Zymomonas mobilis ZMO0127 S1/P1 nuclease

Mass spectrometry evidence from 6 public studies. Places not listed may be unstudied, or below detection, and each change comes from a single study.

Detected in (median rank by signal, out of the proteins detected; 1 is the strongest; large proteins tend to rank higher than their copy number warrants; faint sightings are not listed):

* cultured cells; rank 500 of 1500 (6 studies, 290 to 990)

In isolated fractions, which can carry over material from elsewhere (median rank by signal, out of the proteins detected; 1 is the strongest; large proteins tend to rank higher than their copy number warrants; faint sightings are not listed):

* cultured cells, culture medium; rank 340 of 1200 (1 study)

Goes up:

* cell pellets of Zymomonas mobilis ZM4 expressing Caulobacter crescentus glycosyl hydrolase GH3 | cellobiose-adapted growth vs glucose growth | 1.7-fold (n=3)
* Zymomonas mobilis ZM4 cells grown in minimal medium with glucose vs Zymomonas mobilis ZM4 cells grown in rich medium with glucose | minimal vs rich medium, anaerobic, growth phase | 2.6-fold (n=3)
* Zymomonas mobilis ZM4 cells grown in minimal medium with glucose vs Zymomonas mobilis ZM4 cells grown in rich medium with glucose | minimal vs rich medium, anaerobic, stationary phase | 2.7-fold (n=3)

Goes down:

* Zymomonas mobilis ZM4 cultures grown anaerobically | 25% hydrolysate vs minimal medium | 1.9-fold (n=3)
* Zymomonas mobilis ZM4 cultures grown anaerobically | 50% hydrolysate vs minimal medium | 2.8-fold (n=3)
* Zymomonas mobilis ZM4 cultures grown anaerobically | 100% hydrolysate vs minimal medium | 6.1-fold (n=3)